## Chaetomium thermophilum CTHT_0024190 (Small COPII coat GTPase SAR1) [G0S5B2]

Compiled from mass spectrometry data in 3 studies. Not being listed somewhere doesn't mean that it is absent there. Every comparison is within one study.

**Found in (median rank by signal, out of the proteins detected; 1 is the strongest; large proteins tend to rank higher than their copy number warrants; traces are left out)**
* cultured cells: #400 of 5000 (1 study)
* mycelium: #680 of 3700 (1 study)

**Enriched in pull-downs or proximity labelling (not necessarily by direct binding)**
* SND3-TwinStrep/CCDC47-FLAG pull-down vs wild-type control pull-down, both in the ribosome-pellet fraction — ribosome-pellet fraction of anti-FLAG pull-downs from Chaetomium thermophilum membranes — quantified only in SND3/CCDC47 pellet (n=4)